## NCU05828, Amidohydrolase-related domain-containing protein in Neurospora crassa

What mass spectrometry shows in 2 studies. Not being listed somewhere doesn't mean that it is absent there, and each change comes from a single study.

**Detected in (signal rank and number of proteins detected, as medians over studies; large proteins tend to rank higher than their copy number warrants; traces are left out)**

- mycelium: #180 of 3600 (1 study)
- cultured cells: #700 of 3600 (1 study)
- conidia: #1400 of 3600 (1 study)